Arabidopsis thaliana T-complex protein 1 subunit gamma (CCT3)

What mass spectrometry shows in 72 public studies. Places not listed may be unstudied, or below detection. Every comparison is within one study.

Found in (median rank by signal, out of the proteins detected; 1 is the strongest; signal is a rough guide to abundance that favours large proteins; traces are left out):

* embryo — #110 of 1900 (1 study)
* cell suspension culture — #200 of 4800 (1 study)
* mature pollen — #270 of 3700 (1 study)
* dry seed — #320 of 2800 (1 study)
* leaf epidermis — #380 of 3700 (1 study)
* cultured cells — #400 of 3500 (3 studies, 140 to 400)
* whole plant — #470 of 4600 (5 studies, 270 to 1700)
* leaf epidermis (Arabidopsis thaliana with Fusarium graminearum) — #420 of 3600 (1 study)
* root — #490 of 4800 (7 studies, 130 to 650)
* seedling — #630 of 3900 (20 studies, middle half 370 to 780)
* rosette — #620 of 2500 (5 studies, 190 to 1100)
* leaf — #650 of 2600 (13 studies, middle half 590 to 930)
* shoot — #860 of 4400 (5 studies, 520 to 1200)
* leaf trichomes — #520 of 940 (1 study)
* seed — #700 of 1400 (3 studies, 540 to 850)
* seedling (Arabidopsis thaliana with Actinacidiphila bryophytorum) — #1100 of 2400 (1 study)
* seedling (Arabidopsis thaliana with Actinacidiphila cocklensis) — #1100 of 2400 (1 study)

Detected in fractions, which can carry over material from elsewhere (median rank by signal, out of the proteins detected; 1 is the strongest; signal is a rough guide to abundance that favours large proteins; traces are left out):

* cell suspension culture, soluble fraction — #320 of 6000 (1 study)
* cotyledon, soluble fraction — #220 of 1800 (1 study)
* inflorescence, nuclei-enriched extract — #360 of 3200 (1 study)
* seed, monosomes — #730 of 6300 (1 study)
* cultured cells, clathrin-coated vesicles — #820 of 3400 (1 study)
* hypocotyl, cytosol — #780 of 2900 (1 study)
* leaf, membranes — #740 of 2600 (1 study)
* seed, polysomes — #1300 of 5300 (1 study)

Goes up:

* G. diazotrophicus PAL5 volatiles (21 days) vs no volatiles — roots of Arabidopsis thaliana seedlings — 2.3x (n=3)

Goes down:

* 72 h vs 48 h after imbibition — seeds of Arabidopsis thaliana Col-0 — 2.5x (n=3)

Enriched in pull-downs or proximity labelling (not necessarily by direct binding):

* MKK1-TurboID pull-down vs TurboID alone — streptavidin-enriched biotinylated proteins from aerial parts of estradiol-induced transgenic Arabidopsis thaliana plants — quantified only in MKK1-TurboID (n=3)
* MKK2-TurboID pull-down vs TurboID alone — streptavidin-enriched biotinylated proteins from aerial parts of estradiol-induced transgenic Arabidopsis thaliana plants — quantified only in MKK2-TurboID (n=3)
* 3HA-FBW2 pull-down vs Col-0 control — anti-HA immunoprecipitates from Arabidopsis thaliana seedlings — quantified only in FBW2 bait (n=4)
* 3HA-FBW2 pull-down in ago1-27 mutant vs Col-0 control — anti-HA immunoprecipitates from Arabidopsis thaliana seedlings — quantified only in FBW2 in ago1-27 (n=4)
* AP-3β-GFP pull-down vs GFP alone — anti-GFP pull-downs from 7-day-old Arabidopsis thaliana seedlings expressing AP-3β-GFP vs anti-GFP pull-downs from 7-day-old Arabidopsis thaliana seedlings expressing GFP — quantified only in AP-3β-GFP (n=2)
* SWP73B-YFP pull-down vs YFP-only control — anti-GFP pull-downs from three-week-old Arabidopsis thaliana plants — 2.6x (n=6)